# Pseudomonas aeruginosa Probable two-component response regulator (wspR) [Q9HXT9]

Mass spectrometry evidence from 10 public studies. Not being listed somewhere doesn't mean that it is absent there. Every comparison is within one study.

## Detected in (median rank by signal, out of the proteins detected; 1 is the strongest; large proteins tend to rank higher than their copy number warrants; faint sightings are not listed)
  cultured cells; #1200 of 3100 (10 studies, middle half 1000 to 1400)
  cultured cells (Pseudomonas aeruginosa with Pseudomonas phage phiKZ); #1500 of 3300 (1 study)

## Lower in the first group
  nutrient-replete growth vs 48 h nitrogen starvation — Pseudomonas aeruginosa UCBPP-PA14 cells in MOPS minimal medium — 1.8× (n=4)